## Protein restriction on a high-carbohydrate diet in mouse white adipose tissue: 5% versus 20% dietary protein in wild-type mice (1 to 146 of 293)

Wild-type mice were fed a high-carbohydrate diet containing either 5% or 20% protein for 10 weeks, and their white adipose tissue proteome was compared. Dietary protein restriction raises circulating FGF21, a liver-derived hormone that can increase energy expenditure and promote thermogenic 'browning' of white fat. The same diets were also given to Fgf21 knockout mice to test whether adipose responses depend on this hormone.

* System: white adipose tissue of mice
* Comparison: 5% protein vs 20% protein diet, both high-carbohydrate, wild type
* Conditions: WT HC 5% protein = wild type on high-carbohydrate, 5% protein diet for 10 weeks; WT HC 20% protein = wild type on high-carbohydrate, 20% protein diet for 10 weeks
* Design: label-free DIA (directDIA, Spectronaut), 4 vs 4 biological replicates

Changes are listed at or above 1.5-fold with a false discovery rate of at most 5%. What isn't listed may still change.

Of 3771 proteins compared, 256 were higher and 37 lower in “WT HC 5% protein” than in “WT HC 20% protein”.

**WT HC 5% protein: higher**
* Acot11, Acyl-coenzyme A thioesterase 11: 22×, 4/4 agree
* Ucp1, Mitochondrial brown fat uncoupling protein 1: 7.2×, 4/4 agree
* Phospho1, Phosphoethanolamine/phosphocholine phosphatase: 6.3×, 4/4 agree
* Cpt1b, Carnitine O-palmitoyltransferase 1, muscle isoform: 5.9×, 4/4 agree
* Slc25a20, Mitochondrial carnitine/acylcarnitine carrier protein: 4.6×, 4/4 agree
* Fam210a, Protein FAM210A: 4.4×, 4/4 agree
* Gpd2, Glycerol-3-phosphate dehydrogenase, mitochondrial: 4.3×, 4/4 agree
* Gys2, Glycogen [starch] synthase, liver: 4.2×, 4/4 agree
* Acsl5, Long-chain-fatty-acid--CoA ligase 5: 4.1×, 4/4 agree
* Acadvl, Very long-chain specific acyl-CoA dehydrogenase, mitochondrial: 3.9×, 4/4 agree
* Acaa2, 3-ketoacyl-CoA thiolase, mitochondrial: 3.9×, 4/4 agree
* Acaca, Acetyl-CoA carboxylase 1: 3.8×, 4/4 agree
* Impa2, Inositol monophosphatase 2: 3.8×, 4/4 agree
* Hadhb, Trifunctional enzyme subunit beta, mitochondrial: 3.7×, 4/4 agree
* Afg1l, AFG1-like ATPase: 3.7×, 4/4 agree
* Thrsp, Thyroid hormone-inducible hepatic protein: 3.7×, 4/4 agree
* Ndufa7, NADH dehydrogenase [ubiquinone] 1 alpha subcomplex subunit 7: 3.7×, 4/4 agree
* Hadha, Trifunctional enzyme subunit alpha, mitochondrial: 3.6×, 4/4 agree
* Pdhb, Pyruvate dehydrogenase E1 component subunit beta, mitochondrial: 3.6×, 4/4 agree
* Slc25a1, Tricarboxylate transport protein, mitochondrial: 3.6×, 4/4 agree
* Acsf3, Malonate--CoA ligase ACSF3, mitochondrial: 3.5×, 4/4 agree
* Pisd, Phosphatidylserine decarboxylase proenzyme, mitochondrial: 3.5×, 4/4 agree
* Grpel1, GrpE protein homolog 1, mitochondrial: 3.5×, 4/4 agree
* Acly, ATP-citrate synthase: 3.5×, 4/4 agree
* Mpc2, Mitochondrial pyruvate carrier 2: 3.4×, 4/4 agree
* Hk2, Isoform of O08528, Hexokinase: 3.4×, 4/4 agree
* Pfkl, ATP-dependent 6-phosphofructokinase, liver type: 3.4×, 4/4 agree
* Etfdh, Electron transfer flavoprotein-ubiquinone oxidoreductase, mitochondrial: 3.4×, 4/4 agree
* Mecr, Enoyl-[acyl-carrier-protein] reductase, mitochondrial: 3.3×, 4/4 agree
* Ucp3, Putative mitochondrial transporter UCP3: 3.3×, 4/4 agree
* Pdha1, Pyruvate dehydrogenase E1 component subunit alpha, somatic form, mitochondrial: 3.2×, 4/4 agree
* Fabp5, Fatty acid-binding protein 5: 3.2×, 4/4 agree
* Vwa8, von Willebrand factor A domain-containing protein 8: 3.2×, 4/4 agree
* Acadl, Long-chain specific acyl-CoA dehydrogenase, mitochondrial: 3.1×, 4/4 agree
* Adissp, Adipose-secreted signaling protein: 3.1×, 4/4 agree
* Mrpl17, Large ribosomal subunit protein bL17m: 3.1×, 4/4 agree
* Idh3g, Isocitrate dehydrogenase [NAD] subunit gamma 1, mitochondrial: 3.1×, 4/4 agree
* Mcee, Methylmalonyl-CoA epimerase, mitochondrial: 3.1×, 4/4 agree
* Ndufb9, NADH dehydrogenase [ubiquinone] 1 beta subcomplex subunit 9: 3.1×, 4/4 agree
* Ciapin1, Anamorsin: 3×, 4/4 agree
* Mrpl24, Large ribosomal subunit protein uL24m: 3×, 4/4 agree
* Aco2, Aconitate hydratase, mitochondrial: 3×, 4/4 agree
* Mrps28, Small ribosomal subunit protein bS1m: 3×, 4/4 agree
* Gpd1, Glycerol-3-phosphate dehydrogenase [NAD(+)], cytoplasmic: 3×, 4/4 agree
* Mrpl30, Large ribosomal subunit protein uL30m: 3×, 4/4 agree
* Capn3, Calpain-3: 3×, 2/2 agree
* Idh3a, Isocitrate dehydrogenase [NAD] subunit alpha, mitochondrial: 3×, 4/4 agree
* Dlat, Dihydrolipoyllysine-residue acetyltransferase component of pyruvate dehydrogenase complex, mitochondrial: 3×, 4/4 agree
* Plin2, Perilipin-2: 2.9×, 4/4 agree
* Ndufab1, Acyl carrier protein, mitochondrial: 2.9×, 4/4 agree
* Ndufs2, NADH dehydrogenase [ubiquinone] iron-sulfur protein 2, mitochondrial: 2.9×, 4/4 agree
* Cox6c, Cytochrome c oxidase subunit 6C: 2.9×, 4/4 agree
* Me1, NADP-dependent malic enzyme: 2.9×, 4/4 agree
* Idh3b, Isocitrate dehydrogenase: 2.9×, 4/4 agree
* Fasn, Fatty acid synthase: 2.9×, 4/4 agree
* Timm10, Mitochondrial import inner membrane translocase subunit Tim10: 2.9×, 4/4 agree
* Hsd11b1, 11-beta-hydroxysteroid dehydrogenase 1: 2.9×, 4/4 agree
* Ndufv2, NADH dehydrogenase [ubiquinone] flavoprotein 2, mitochondrial: 2.9×, 4/4 agree
* Rmdn1, Regulator of microtubule dynamics protein 1: 2.8×, 4/4 agree
* Acacb, Acetyl-CoA carboxylase 2: 2.8×, 4/4 agree
* Ndufv3, Isoform of Q8BK30, Complex I-9kD: 2.8×, 4/4 agree
* Gfm1, Elongation factor G, mitochondrial: 2.8×, 4/4 agree
* Ndufv1, NADH dehydrogenase [ubiquinone] flavoprotein 1, mitochondrial: 2.7×, 4/4 agree
* Dnaja3, DnaJ homolog subfamily A member 3, mitochondrial: 2.7×, 4/4 agree
* Ndufs1, NADH-ubiquinone oxidoreductase 75 kDa subunit, mitochondrial: 2.7×, 4/4 agree
* Mtco2, Cytochrome c oxidase subunit 2: 2.7×, 4/4 agree
* Pdhx, Pyruvate dehydrogenase protein X component, mitochondrial: 2.7×, 4/4 agree
* Gpam, Glycerol-3-phosphate acyltransferase 1, mitochondrial: 2.7×, 4/4 agree
* Ogdh, 2-oxoglutarate dehydrogenase complex component E1: 2.7×, 4/4 agree
* Cs, Citrate synthase, mitochondrial: 2.7×, 4/4 agree
* Sucla2, Succinate--CoA ligase [ADP-forming] subunit beta, mitochondrial: 2.7×, 4/4 agree
* Micos13, MICOS complex subunit MIC13: 2.7×, 4/4 agree
* Pdk1, [Pyruvate dehydrogenase (acetyl-transferring)] kinase isozyme 1, mitochondrial: 2.6×, 4/4 agree
* Acsf2, Medium-chain acyl-CoA ligase ACSF2, mitochondrial: 2.6×, 4/4 agree
* Dlst, Dihydrolipoyllysine-residue succinyltransferase component of 2-oxoglutarate dehydrogenase complex, mitochondrial: 2.6×, 4/4 agree
* Txnrd2, Thioredoxin reductase 2, mitochondrial: 2.6×, 4/4 agree
* Acss1, Acetyl-coenzyme A synthetase 2-like, mitochondrial: 2.6×, 4/4 agree
* Mrps34, Small ribosomal subunit protein mS34: 2.6×, 4/4 agree
* Mrps22, Small ribosomal subunit protein mS22: 2.6×, 4/4 agree
* Clpb, Mitochondrial disaggregase: 2.6×, 4/4 agree
* Slc25a51, Mitochondrial nicotinamide adenine dinucleotide transporter SLC25A51: 2.6×, 4/4 agree
* Pdp2, [Pyruvate dehydrogenase [acetyl-transferring]]-phosphatase 2, mitochondrial: 2.6×, 4/4 agree
* Uqcrc1, Cytochrome b-c1 complex subunit 1, mitochondrial: 2.6×, 4/4 agree
* Cox5a, Cytochrome c oxidase subunit 5A, mitochondrial: 2.5×, 4/4 agree
* Ndufb10, NADH dehydrogenase [ubiquinone] 1 beta subcomplex subunit 10: 2.5×, 4/4 agree
* Gfm2, Ribosome-releasing factor 2, mitochondrial: 2.5×, 4/4 agree
* Mmaa, Methylmalonic aciduria type A homolog, mitochondrial: 2.5×, 4/4 agree
* Cpt2, Carnitine O-palmitoyltransferase 2, mitochondrial: 2.5×, 4/4 agree
* 4931406C07Rik, Ester hydrolase C11orf54 homolog: 2.5×, 4/4 agree
* Hspe1, 10 kDa heat shock protein, mitochondrial: 2.5×, 4/4 agree
* Etfrf1, Electron transfer flavoprotein regulatory factor 1: 2.5×, 4/4 agree
* Crat, Carnitine O-acetyltransferase: 2.5×, 4/4 agree
* Mtnd4, NADH-ubiquinone oxidoreductase chain 4: 2.5×, 4/4 agree
* Cyc1, Cytochrome c1, heme protein, mitochondrial: 2.5×, 4/4 agree
* Ndufa4, Cytochrome c oxidase subunit NDUFA4: 2.4×, 4/4 agree
* Acadm, Medium-chain specific acyl-CoA dehydrogenase, mitochondrial: 2.4×, 4/4 agree
* Gbe1, 1,4-alpha-glucan-branching enzyme: 2.4×, 4/4 agree
* Mrps6, Small ribosomal subunit protein bS6m: 2.4×, 4/4 agree
* Mrpl47, Large ribosomal subunit protein uL29m: 2.4×, 4/4 agree
* Eci1, Enoyl-CoA delta isomerase 1, mitochondrial: 2.4×, 4/4 agree
* Ndufa10, NADH dehydrogenase [ubiquinone] 1 alpha subcomplex subunit 10, mitochondrial: 2.4×, 4/4 agree
* Ptges2, Prostaglandin E synthase 2: 2.4×, 4/4 agree
* Coasy, Bifunctional coenzyme A synthase: 2.4×, 4/4 agree
* Echs1, Enoyl-CoA hydratase, mitochondrial: 2.4×, 4/4 agree
* Cycs, Cytochrome c, somatic: 2.4×, 4/4 agree
* Acot2, Acyl-coenzyme A thioesterase 2, mitochondrial: 2.4×, 4/4 agree
* Mrps23, Small ribosomal subunit protein mS23: 2.4×, 4/4 agree
* Pcx, Isoform of Q05920, Pyruvate carboxylase: 2.4×, 4/4 agree
* Timm13, Mitochondrial import inner membrane translocase subunit Tim13: 2.4×, 4/4 agree

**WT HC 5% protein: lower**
* Orm1, Alpha-1-acid glycoprotein 1: 3.5×, 4/4 agree
* Lifr, Leukemia inhibitory factor receptor: 2.9×, 2/2 agree
* Rbfox2, RNA binding protein fox-1 homolog 2: 2.8×, 2/2 agree
* Serpina3k, Isoform of P07759, Serine protease inhibitor A3K: 2.6×, 4/4 agree
* Apobec2, C->U-editing enzyme APOBEC-2: 2.5×, 2/2 agree
* Serpina1d, Alpha-1-antitrypsin 1-4: 2.4×, 4/4 agree
* Serpina1b, Alpha-1-antitrypsin 1-2: 2.3×, 4/4 agree
* Snrpa, U1 small nuclear ribonucleoprotein A: 2.2×, 2/2 agree
* Mup8, Isoform of E9PVW0, Lipocln_cytosolic_FA-bd_dom domain-containing protein: 2.1×, 4/4 agree
* S100a4, Protein S100-A4: 2.1×, 4/4 agree
* C6, Complement component C6: 2×, 4/4 agree
* Klkb1, Plasma kallikrein: 2×, 4/4 agree
* Serpina3n, Isoform of Q91WP6, Serine protease inhibitor A3N: 2×, 4/4 agree
* Serpinb6, Serpin B6: 2×, 4/4 agree
* Hfe, Hereditary hemochromatosis protein homolog: 2×, 3/3 agree
* C9, Complement component C9: 1.9×, 4/4 agree
* Apoa2, Apolipoprotein A-II: 1.8×, 4/4 agree
* Serpina1a, Alpha-1-antitrypsin 1-1: 1.8×, 4/4 agree
* Nnmt, Nicotinamide N-methyltransferase: 1.8×, 4/4 agree
* Rcn3, Reticulocalbin-3: 1.8×, 4/4 agree
* Dpp8, Dipeptidyl peptidase 8: 1.8×, 4/4 agree
* H2-Ab1, H-2 class II histocompatibility antigen, A beta chain: 1.8×, 4/4 agree
* Podn, Podocan: 1.7×, 4/4 agree
* Hp, Haptoglobin: 1.7×, 4/4 agree
* Cd34, Hematopoietic progenitor cell antigen CD34: 1.7×, 4/4 agree
* Apoe, Apolipoprotein E: 1.7×, 4/4 agree
* Serpinf1, Pigment epithelium-derived factor: 1.7×, 4/4 agree
* Apoc1, Apolipoprotein C-I: 1.7×, 4/4 agree
* Ckap4, Cytoskeleton-associated protein 4: 1.6×, 4/4 agree
* Igfals, Insulin-like growth factor-binding protein complex acid labile subunit: 1.6×, 4/4 agree
* Serpind1, Heparin cofactor 2: 1.6×, 4/4 agree
* Gpld1, Isoform of O70362, Glycosyl-phosphatidylinositol-specific phospholipase D: 1.6×, 4/4 agree
* Abi3bp, ABI gene family, member 3 (NESH)-binding protein: 1.6×, 4/4 agree
* H1-5, Histone H1.5: 1.6×, 4/4 agree
* Slc44a2, Choline transporter-like protein 2: 1.5×, 4/4 agree
* Hexb, Beta-hexosaminidase subunit beta: 1.5×, 4/4 agree
* Selenbp1, Methanethiol oxidase: 1.5×, 4/4 agree

The rise includes UCP1, the brown-fat uncoupling protein, along with fatty acid oxidation enzymes (CPT1B, ACADVL, HADHA, HADHB), respiratory chain subunits and de novo lipogenesis enzymes (ACLY, ACACA, THRSP). Together these point to a browning-like, more oxidative adipose tissue under protein restriction. Several of the lower proteins are liver-derived plasma proteins such as serpins, complement components, haptoglobin and apolipoproteins, which may partly reflect differing blood content of the samples.